**Uncharacterized protein (TRAPPC6A), Gallus gallus**

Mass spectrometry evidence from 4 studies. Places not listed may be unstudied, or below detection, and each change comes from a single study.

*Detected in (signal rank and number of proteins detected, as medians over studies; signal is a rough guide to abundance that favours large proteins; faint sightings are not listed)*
• chondrogenic micromass culture; #1600 of 5900 (1 study)
• brain; #2000 of 6300 (1 study)
• liver; #2600 of 5300 (1 study)
• midbrain; #3700 of 5800 (1 study)

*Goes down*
• day 15 vs day 1 of chondrogenic culture [chondrogenic micromass cultures from chicken embryonic limb bud chondroprogenitor cells]: 1.7x (n=3)
• day 6 vs day 1 of chondrogenic culture [chondrogenic micromass cultures from chicken embryonic limb bud chondroprogenitor cells]: 1.8x (n=3)